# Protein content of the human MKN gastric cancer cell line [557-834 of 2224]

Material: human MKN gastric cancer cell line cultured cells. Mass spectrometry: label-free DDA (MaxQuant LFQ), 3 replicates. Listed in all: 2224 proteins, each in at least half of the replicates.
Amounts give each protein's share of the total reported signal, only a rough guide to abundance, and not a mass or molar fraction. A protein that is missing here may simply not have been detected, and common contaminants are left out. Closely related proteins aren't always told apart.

D-dopachrome decarboxylase (DDT/DDTL) [P30046] — 0.027%
Tubulin--tyrosine ligase-like protein 12 (TTLL12) [Q14166] — 0.026%
Serine/threonine-protein kinase PAK 2 (PAK2) [Q13177] — 0.026%
Apoptosis inhibitor 5 (API5) [Q9BZZ5] — 0.026%
DNA replication licensing factor MCM5 (MCM5) [P33992] — 0.026%
Phosphoserine phosphatase (PSPH) [P78330] — 0.026%
Caprin-1 (CAPRIN1) [Q14444] — 0.026%
DNA repair nuclease/redox regulator APEX1 (APEX1) [P27695] — 0.026%
eIF5-mimic protein 1 (BZW2) [Q9Y6E2] — 0.026%
Eukaryotic translation initiation factor 2 subunit 2 (EIF2S2) [P20042] — 0.026%
ATP-binding cassette sub-family F member 1 (ABCF1) [Q8NE71] — 0.026%
Serine/arginine-rich splicing factor 2 (SRSF2) [Q01130] — 0.026%
Ubiquitin carboxyl-terminal hydrolase 5 (USP5) [P45974] — 0.026%
Phosphoribosylformylglycinamidine synthase (PFAS) [O15067] — 0.026%
Small ribosomal subunit protein uS12 (RPS23) [P62266] — 0.025%
Casein kinase II subunit alpha (CSNK2A1/CSNK2A3) [P68400] — 0.025%
Protein Niban 2 (NIBAN2) [Q96TA1] — 0.025%
Pirin (PIR) [O00625] — 0.025%
Annexin A3 (ANXA3) [P12429] — 0.025%
Glutathione S-transferase omega-1 (GSTO1) [P78417] — 0.025%
Cell division cycle 5-like protein (CDC5L) [Q99459] — 0.025%
Scaffold attachment factor B1 (SAFB) [Q15424] — 0.025%
Ribosome biogenesis protein BRX1 homolog (BRIX1) [Q8TDN6] — 0.025%
Mitochondrial proton/calcium exchanger protein (LETM1) [O95202] — 0.025%
Small nuclear ribonucleoprotein Sm D2 (SNRPD2) [P62316] — 0.025%
Protein CDV3 homolog (CDV3) [Q9UKY7] — 0.025%
Eukaryotic translation initiation factor 4B (EIF4B) [P23588] — 0.025%
Peptidyl-prolyl cis-trans isomerase FKBP1A (FKBP1A) [P62942] — 0.025%
Large ribosomal subunit protein eL32 (RPL32) [P62910] — 0.025%
Cytosolic acyl coenzyme A thioester hydrolase (ACOT7) [O00154] — 0.025%
Eukaryotic translation initiation factor 2 subunit 1 (EIF2S1) [P05198] — 0.025%
Regulator of nonsense transcripts 1 (UPF1) [Q92900] — 0.025%
28S rRNA (cytosine(4447)-C(5))-methyltransferase (NOP2) [P46087] — 0.025%
Chromodomain-helicase-DNA-binding protein 4 (CHD4) [Q14839] — 0.024%
Na(+)/H(+) exchange regulatory cofactor NHE-RF3 (PDZK1/PDZK1P1) [Q5T2W1] — 0.024%
Cell cycle and apoptosis regulator protein 2 (CCAR2) [Q8N163] — 0.024%
Very-long-chain (3R)-3-hydroxyacyl-CoA dehydratase 3 (HACD3) [Q9P035] — 0.024%
Eukaryotic translation initiation factor 3 subunit G (EIF3G) [O75821] — 0.024%
Transmembrane emp24 domain-containing protein 10 (TMED10) [P49755] — 0.024%
Eukaryotic translation initiation factor 3 subunit E (EIF3E) [P60228] — 0.024%
Eukaryotic translation initiation factor 2A (EIF2A) [Q9BY44] — 0.024%
Succinate dehydrogenase [ubiquinone] flavoprotein subunit, mitochondrial (SDHA) [P31040] — 0.024%
Small nuclear ribonucleoprotein F (SNRPF) [P62306] — 0.024%
28 kDa heat- and acid-stable phosphoprotein (PDAP1) [Q13442] — 0.024%
Calpastatin (CAST) [P20810] — 0.024%
Peptidyl-prolyl cis-trans isomerase FKBP3 (FKBP3) [Q00688] — 0.024%
Nucleolar and coiled-body phosphoprotein 1 (NOLC1) [Q14978] — 0.024%
3-ketoacyl-CoA thiolase, peroxisomal (ACAA1) [P09110] — 0.024%
Coiled-coil-helix-coiled-coil-helix domain-containing protein 2 (CHCHD2/CHCHD2P9) [Q9Y6H1] — 0.024%
Eukaryotic translation initiation factor 5 (EIF5) [P55010] — 0.024%
Tripeptidyl-peptidase 2 (TPP2) [P29144] — 0.024%
Calponin-2 (CNN2) [Q99439] — 0.023%
Hypoxanthine-guanine phosphoribosyltransferase (HPRT1) [P00492] — 0.023%
Eukaryotic translation initiation factor 5B (EIF5B) [O60841] — 0.023%
Aminoacyl tRNA synthase complex-interacting multifunctional protein 2 (AIMP2) [Q13155] — 0.023%
BRCA2 and CDKN1A-interacting protein (BCCIP) [Q9P287] — 0.023%
Eukaryotic translation initiation factor 3 subunit M (EIF3M) [Q7L2H7] — 0.023%
Reticulocalbin-2 (RCN2) [Q14257] — 0.023%
Serine/arginine-rich splicing factor 9 (SRSF9) [Q13242] — 0.023%
UMP-CMP kinase (CMPK1) [P30085] — 0.023%
Large ribosomal subunit protein eL38 (RPL38) [P63173] — 0.023%
Heterogeneous nuclear ribonucleoprotein U-like protein 2 (HNRNPUL2) [Q1KMD3] — 0.023%
Drebrin-like protein (DBNL) [Q9UJU6] — 0.023%
CTP synthase 1 (CTPS1) [P17812] — 0.023%
Ribosome maturation protein SBDS (SBDS) [Q9Y3A5] — 0.023%
Exportin-T (XPOT) [O43592] — 0.023%
N-acetylneuraminate-9-phosphate synthase (NANS) [Q9NR45] — 0.023%
Ras-related protein Rab-7a (RAB7A) [P51149] — 0.023%
Eukaryotic translation elongation factor 1 epsilon-1 (EEF1E1) [O43324] — 0.023%
Aldehyde dehydrogenase, dimeric NADP-preferring (ALDH3A1) [P30838] — 0.022%
Leukotriene A-4 hydrolase (LTA4H) [P09960] — 0.022%
RNA-binding protein 39 (RBM39) [Q14498] — 0.022%
Desmoglein-2 (DSG2) [Q14126] — 0.022%
Protein ERGIC-53 (LMAN1) [P49257] — 0.022%
Chaperone Ric-8A (RIC8A) [Q9NPQ8] — 0.022%
Membrane-associated progesterone receptor component 1 (PGRMC1) [O00264] — 0.022%
Protein diaphanous homolog 1 (DIAPH1) [O60610] — 0.022%
Calpain small subunit 1 (CAPNS1) [P04632] — 0.022%
Protein phosphatase 1 regulatory subunit 1B (PPP1R1B) [Q9UD71] — 0.022%
26S proteasome regulatory subunit 8 (PSMC5) [P62195] — 0.022%
Aldo-keto reductase family 1 member B1 (AKR1B1) [P15121] — 0.022%
Pyrroline-5-carboxylate reductase 1, mitochondrial (PYCR1) [P32322] — 0.022%
Proteasome subunit alpha type-2 (PSMA2) [P25787] — 0.022%
Eukaryotic translation initiation factor 3 subunit J (EIF3J) [O75822] — 0.022%
V-type proton ATPase catalytic subunit A (ATP6V1A) [P38606] — 0.022%
UTP--glucose-1-phosphate uridylyltransferase (UGP2) [Q16851] — 0.022%
E3 ubiquitin-protein ligase UBR4 (UBR4) [Q5T4S7] — 0.022%
Coatomer subunit zeta-1 (COPZ1) [P61923] — 0.022%
Endoplasmic reticulum resident protein 29 (ERP29) [P30040] — 0.022%
Cyclin-dependent kinase 1 (CDK1) [P06493] — 0.022%
Eukaryotic translation initiation factor 3 subunit L (EIF3L) [Q9Y262] — 0.022%
Small ribosomal subunit protein eS26 (RPS26) [P62854] — 0.021%
Alcohol dehydrogenase class-3 (ADH5) [P11766] — 0.021%
Actin-related protein 2/3 complex subunit 2 (ARPC2) [O15144] — 0.021%
Cytosolic non-specific dipeptidase (CNDP2) [Q96KP4] — 0.021%
mRNA turnover protein 4 homolog (MRTO4) [Q9UKD2] — 0.021%
Heterogeneous nuclear ribonucleoprotein A/B (HNRNPAB) [Q99729] — 0.021%
Serpin B6 (SERPINB6) [P35237] — 0.021%
Reticulocalbin-1 (RCN1) [Q15293] — 0.021%
Cytochrome c oxidase subunit 2 (MT-CO2) [P00403] — 0.021%
DNA replication licensing factor MCM2 (MCM2) [P49736] — 0.021%
Proteasome subunit alpha type-3 (PSMA3) [P25788] — 0.021%
Ribonucleoside-diphosphate reductase large subunit (RRM1) [P23921] — 0.021%
14-3-3 protein eta (YWHAH) [Q04917] — 0.021%
Twinfilin-1 (TWF1) [Q12792] — 0.02%
Calcium/calmodulin-dependent protein kinase type II subunit delta (CAMK2D) [Q13557] — 0.02%
Proteasome subunit alpha type-4 (PSMA4) [P25789] — 0.02%
Sodium/potassium-transporting ATPase subunit beta-1 (ATP1B1) [P05026] — 0.02%
Synaptic vesicle membrane protein VAT-1 homolog (VAT1) [Q99536] — 0.02%
Peroxisomal acyl-coenzyme A oxidase 1 (ACOX1) [Q15067] — 0.02%
Small ribosomal subunit protein uS19 (RPS15) [P62841] — 0.02%
Signal recognition particle receptor subunit beta (SRPRB) [Q9Y5M8] — 0.02%
Tight junction protein 2 (TJP2) [Q9UDY2] — 0.02%
Aldo-keto reductase family 1 member A1 (AKR1A1) [P14550] — 0.02%
DnaJ homolog subfamily A member 1 (DNAJA1) [P31689] — 0.02%
Ubiquitin-conjugating enzyme E2 D2 (UBE2D2/UBE2D3) [P62837] — 0.02%
Destrin (DSTN) [P60981] — 0.02%
BAG family molecular chaperone regulator 2 (BAG2) [O95816] — 0.02%
Signal peptide peptidase (HM13) [Q8TCT9] — 0.02%
Mitochondrial import receptor subunit TOM70 (TOMM70) [O94826] — 0.02%
N-alpha-acetyltransferase 15, NatA auxiliary subunit (NAA15) [Q9BXJ9] — 0.02%
Integrin beta-1 (ITGB1) [P05556] — 0.02%
Alpha-centractin (ACTR1A) [P61163] — 0.02%
Dynamin-2 (DNM2) [P50570] — 0.02%
ATP-dependent RNA helicase DDX18 (DDX18) [Q9NVP1] — 0.019%
Trifunctional enzyme subunit beta, mitochondrial (HADHB) [P55084] — 0.019%
NHP2-like protein 1 (SNU13) [P55769] — 0.019%
Exosome RNA helicase MTR4 (MTREX) [P42285] — 0.019%
Tubulin alpha-1C chain (TUBA1C) [Q9BQE3] — 0.019%
Translocon-associated protein subunit delta (SSR4) [P51571] — 0.019%
Large ribosomal subunit protein eL31 (RPL31) [P62899] — 0.019%
Actin-related protein 2/3 complex subunit 1B (ARPC1B) [O15143] — 0.019%
Cytochrome c oxidase subunit 4 isoform 1, mitochondrial (COX4I1) [P13073] — 0.019%
High mobility group protein B3 (HMGB3) [O15347] — 0.019%
Cold shock domain-containing protein E1 (CSDE1) [O75534] — 0.019%
Myosin-10 (MYH10) [P35580] — 0.019%
Sterol carrier protein 2 (SCP2) [P22307] — 0.019%
Transmembrane emp24 domain-containing protein 2 (TMED2) [Q15363] — 0.019%
Mitotic checkpoint protein BUB3 (BUB3) [O43684] — 0.019%
Replication protein A 70 kDa DNA-binding subunit (RPA1) [P27694] — 0.019%
Far upstream element-binding protein 3 (FUBP3) [Q96I24] — 0.019%
EH domain-containing protein 1 (EHD1) [Q9H4M9] — 0.019%
SUMO-activating enzyme subunit 2 (UBA2) [Q9UBT2] — 0.019%
Methylcrotonoyl-CoA carboxylase beta chain, mitochondrial (MCCC2) [Q9HCC0] — 0.019%
Eukaryotic translation initiation factor 3 subunit F (EIF3F) [O00303] — 0.019%
Mesencephalic astrocyte-derived neurotrophic factor (MANF) [P55145] — 0.019%
U1 small nuclear ribonucleoprotein A (SNRPA) [P09012] — 0.019%
Lysosome-associated membrane glycoprotein 1 (LAMP1) [P11279] — 0.019%
Calpain-1 catalytic subunit (CAPN1) [P07384] — 0.019%
Unconventional myosin-Ic (MYO1C) [O00159] — 0.019%
RNA-binding protein 14 (RBM14) [Q96PK6] — 0.019%
Dihydropyrimidinase-related protein 3 (DPYSL3) [Q14195] — 0.019%
Sepiapterin reductase (SPR) [P35270] — 0.019%
Ubiquitin-associated protein 2-like (UBAP2L) [Q14157] — 0.019%
Annexin A7 (ANXA7) [P20073] — 0.018%
Histone deacetylase 1 (HDAC1) [Q13547] — 0.018%
26S proteasome non-ATPase regulatory subunit 6 (PSMD6) [Q15008] — 0.018%
Transmembrane emp24 domain-containing protein 4 (TMED4) [Q7Z7H5] — 0.018%
Adenylate kinase 2, mitochondrial (AK2) [P54819] — 0.018%
Ubiquitin carboxyl-terminal hydrolase 7 (USP7) [Q93009] — 0.018%
Copine-1 (CPNE1) [Q99829] — 0.018%
Non-selective voltage-gated ion channel VDAC3 (VDAC3) [Q9Y277] — 0.018%
Transportin-1 (TNPO1) [Q92973] — 0.018%
Protein DEK (DEK) [P35659] — 0.018%
Long-chain-fatty-acid--CoA ligase 4 (ACSL4) [O60488] — 0.018%
Beta-hexosaminidase subunit beta (HEXB) [P07686] — 0.018%
DNA replication licensing factor MCM3 (MCM3) [P25205] — 0.018%
START domain-containing protein 10 (STARD10) [Q9Y365] — 0.018%
Pyridoxal-dependent decarboxylase domain-containing protein 1 (PDXDC1) [Q6P996] — 0.018%
Acylamino-acid-releasing enzyme (APEH) [P13798] — 0.017%
Eukaryotic translation initiation factor 3 subunit H (EIF3H) [O15372] — 0.017%
Proteasome subunit beta type-7 (PSMB7) [Q99436] — 0.017%
SWI/SNF-related matrix-associated actin-dependent regulator of chromatin subfamily A member 5 (SMARCA5) [O60264] — 0.017%
26S proteasome non-ATPase regulatory subunit 12 (PSMD12) [O00232] — 0.017%
Ubiquitin-conjugating enzyme E2 N (UBE2N/UBE2NL) [P61088] — 0.017%
Ras-related protein Rab-6A (RAB6A) [P20340] — 0.017%
U2 small nuclear ribonucleoprotein A' (SNRPA1) [P09661] — 0.017%
AP-1 complex subunit beta-1 (AP1B1) [Q10567] — 0.017%
Aldehyde dehydrogenase family 3 member A2 (ALDH3A2) [P51648] — 0.017%
Na(+)/H(+) exchange regulatory cofactor NHE-RF1 (NHERF1) [O14745] — 0.017%
Proteasome activator complex subunit 3 (PSME3) [P61289] — 0.017%
Polyribonucleotide nucleotidyltransferase 1, mitochondrial (PNPT1) [Q8TCS8] — 0.017%
Kinectin (KTN1) [Q86UP2] — 0.017%
Cleavage and polyadenylation specificity factor subunit 6 (CPSF6) [Q16630] — 0.017%
Prolyl 4-hydroxylase subunit alpha-1 (P4HA1) [P13674] — 0.017%
6-phosphogluconolactonase (PGLS) [O95336] — 0.017%
Ubiquitin-conjugating enzyme E2 L3 (UBE2L3/UBE2L5) [P68036] — 0.017%
Cytochrome c (CYCS) [P99999] — 0.017%
Carnitine O-palmitoyltransferase 1, liver isoform (CPT1A) [P50416] — 0.017%
Retinoic acid-induced protein 3 (GPRC5A) [Q8NFJ5] — 0.017%
Ubiquitin-conjugating enzyme E2 variant 1 (UBE2V1) [Q13404] — 0.017%
Plakophilin-2 (PKP2) [Q99959] — 0.017%
LIM and SH3 domain protein 1 (LASP1) [Q14847] — 0.017%
Dynein light chain 1, cytoplasmic (DYNLL1) [P63167] — 0.017%
Transmembrane emp24 domain-containing protein 7 (TMED7/TICAM2) [Q9Y3B3] — 0.017%
Pterin-4-alpha-carbinolamine dehydratase (PCBD1) [P61457] — 0.016%
Probable ATP-dependent RNA helicase DDX23 (DDX23) [Q9BUQ8] — 0.016%
Importin subunit alpha-7 (KPNA6) [O60684] — 0.016%
SAP domain-containing ribonucleoprotein (SARNP) [P82979] — 0.016%
Protein arginine N-methyltransferase 5 (PRMT5) [O14744] — 0.016%
ATP synthase F(0) complex subunit g, mitochondrial (ATP5MG) [O75964] — 0.016%
Copine-3 (CPNE3) [O75131] — 0.016%
TATA-binding protein-associated factor 2N (TAF15) [Q92804] — 0.016%
DAZ-associated protein 1 (DAZAP1) [Q96EP5] — 0.016%
Cleavage and polyadenylation specificity factor subunit 5 (NUDT21) [O43809] — 0.016%
Guanine nucleotide-binding protein G(I)/G(S)/G(T) subunit beta-2 (GNB2) [P62879] — 0.016%
Electrogenic aspartate/glutamate antiporter SLC25A13, mitochondrial (SLC25A13) [Q9UJS0] — 0.016%
Nuclear pore membrane glycoprotein 210 (NUP210) [Q8TEM1] — 0.016%
Signal recognition particle subunit SRP72 (SRP72) [O76094] — 0.016%
Ras-related protein Rab-5C (RAB5C) [P51148] — 0.016%
Protein LYRIC (MTDH) [Q86UE4] — 0.016%
Protein TFG (TFG) [Q92734] — 0.016%
Ras-related protein Rab-1B (RAB1B/RAB1C) [Q9H0U4] — 0.016%
Phenylalanine--tRNA ligase alpha subunit (FARSA) [Q9Y285] — 0.016%
Vesicle-associated membrane protein-associated protein B/C (VAPB) [O95292] — 0.016%
Cell adhesion molecule CEACAM5 (CEACAM5) [P06731] — 0.016%
Ran GTPase-activating protein 1 (RANGAP1) [P46060] — 0.016%
N-alpha-acetyltransferase 10 (NAA10) [P41227] — 0.016%
26S proteasome regulatory subunit 4 (PSMC1) [P62191] — 0.016%
Cytosol aminopeptidase (LAP3) [P28838] — 0.016%
Splicing factor 3A subunit 1 (SF3A1) [Q15459] — 0.016%
SRA stem-loop-interacting RNA-binding protein, mitochondrial (SLIRP) [Q9GZT3] — 0.016%
BolA-like protein 2 (BOLA2) [Q9H3K6] — 0.016%
U6 snRNA-associated Sm-like protein LSm2 (LSM2) [Q9Y333] — 0.016%
Phenylalanine--tRNA ligase beta subunit (FARSB) [Q9NSD9] — 0.016%
Basigin (BSG) [P35613] — 0.016%
26S proteasome non-ATPase regulatory subunit 7 (PSMD7) [P51665] — 0.016%
DnaJ homolog subfamily B member 11 (DNAJB11) [Q9UBS4] — 0.016%
Biliverdin reductase A (BLVRA) [P53004] — 0.016%
Uridine 5'-monophosphate synthase (UMPS) [P11172] — 0.016%
NADH-cytochrome b5 reductase 3 (CYB5R3) [P00387] — 0.015%
Protein PRRC2A (PRRC2A) [P48634] — 0.015%
DNA topoisomerase 2-alpha (TOP2A) [P11388] — 0.015%
ATP synthase peripheral stalk subunit b, mitochondrial (ATP5PB) [P24539] — 0.015%
Dipeptidyl peptidase 1 (CTSC) [P53634] — 0.015%
Leucine-rich repeat-containing protein 47 (LRRC47) [Q8N1G4] — 0.015%
26S proteasome non-ATPase regulatory subunit 14 (PSMD14) [O00487] — 0.015%
Hexokinase-2 (HK2) [P52789] — 0.015%
RNA-binding protein EWS (EWSR1) [Q01844] — 0.015%
PAT complex subunit CCDC47 (CCDC47) [Q96A33] — 0.015%
Actin-like protein 6A (ACTL6A) [O96019] — 0.015%
Platelet-activating factor acetylhydrolase IB subunit alpha2 (PAFAH1B2) [P68402] — 0.015%
Alpha-aminoadipic semialdehyde dehydrogenase (ALDH7A1) [P49419] — 0.015%
2,4-dienoyl-CoA reductase [(3E)-enoyl-CoA-producing], mitochondrial (DECR1) [Q16698] — 0.015%
Serine/arginine-rich splicing factor 7 (SRSF7) [Q16629] — 0.015%
Serine/threonine-protein phosphatase 2A activator (PTPA) [Q15257] — 0.015%
Proteasome subunit beta type-3 (PSMB3) [P49720] — 0.015%
Proteasome subunit beta type-2 (PSMB2) [P49721] — 0.015%
BOS complex subunit NOMO2 (NOMO2/NOMO3) [Q5JPE7] — 0.015%
Double-stranded RNA-specific adenosine deaminase (ADAR) [P55265] — 0.015%
Importin-4 (IPO4) [Q8TEX9] — 0.015%
DNA replication licensing factor MCM6 (MCM6) [Q14566] — 0.015%
Cadherin-1 (CDH1) [P12830] — 0.015%
ATP synthase F(1) complex subunit gamma, mitochondrial (ATP5F1C) [P36542] — 0.015%
Signal recognition particle receptor subunit alpha (SRPRA) [P08240] — 0.015%
Porphobilinogen deaminase (HMBS) [P08397] — 0.015%
DnaJ homolog subfamily C member 3 (DNAJC3) [Q13217] — 0.015%
Emerin (EMD) [P50402] — 0.015%
Thioredoxin reductase 1, cytoplasmic (TXNRD1) [Q16881] — 0.015%
Nuclear pore complex protein Nup93 (NUP93) [Q8N1F7] — 0.015%
Protein phosphatase 1G (PPM1G) [O15355] — 0.015%
Cytochrome c1, heme protein, mitochondrial (CYC1) [P08574] — 0.015%
Transmembrane emp24 domain-containing protein 9 (TMED9) [Q9BVK6] — 0.015%
Signal transducer and activator of transcription 3 (STAT3) [P40763] — 0.015%
Serine/arginine-rich splicing factor 6 (SRSF6) [Q13247] — 0.015%
Thioredoxin-like protein 1 (TXNL1) [O43396] — 0.015%
Glycerol-3-phosphate dehydrogenase, mitochondrial (GPD2) [P43304] — 0.015%
ATP-binding cassette sub-family F member 2 (ABCF2) [Q9UG63] — 0.015%
Glutathione S-transferase Mu 3 (GSTM3) [P21266] — 0.014%
Retinol dehydrogenase 11 (RDH11) [Q8TC12] — 0.014%
Pyruvate dehydrogenase E1 component subunit beta, mitochondrial (PDHB) [P11177] — 0.014%
Structural maintenance of chromosomes protein 2 (SMC2) [O95347] — 0.014%
Proteasome activator complex subunit 1 (PSME1) [Q06323] — 0.014%
Polyadenylate-binding protein 4 (PABPC4) [Q13310] — 0.014%
Importin subunit alpha-1 (KPNA2) [P52292] — 0.014%
Ubiquitin-conjugating enzyme E2 K (UBE2K) [P61086] — 0.014%
Coiled-coil domain-containing protein 6 (CCDC6) [Q16204] — 0.014%
AP-3 complex subunit delta-1 (AP3D1) [O14617] — 0.014%